Title: Calmodulin regulated spectrin associated protein 1 (CAMSAP1) in Chlorocebus sabaeus

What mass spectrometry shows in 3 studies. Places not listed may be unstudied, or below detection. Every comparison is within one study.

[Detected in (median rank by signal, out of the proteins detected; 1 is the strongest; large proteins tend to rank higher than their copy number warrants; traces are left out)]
• Vero E6 cells (Chlorocebus sabaeus with Severe acute respiratory syndrome coronavirus 2); no. 2400 of 5200 (2 studies, 2200 to 2700)
• Vero E6 cells; no. 2700 of 5100 (2 studies, 2600 to 2700)
• COS-7 cells; no. 4100 of 7900 (1 study)